# exoc7, Exocyst complex component 7, Danio rerio

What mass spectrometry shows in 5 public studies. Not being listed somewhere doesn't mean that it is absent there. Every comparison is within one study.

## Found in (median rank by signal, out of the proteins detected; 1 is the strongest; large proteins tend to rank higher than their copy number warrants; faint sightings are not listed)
sperm | #860 of 4700 (1 study)
retina | #680 of 1300 (1 study)
larval trunk | #3100 of 5700 (1 study)
atrium | #3000 of 5300 (1 study)
ventricle | #3100 of 5000 (1 study)
embryo | #4100 of 7700 (1 study)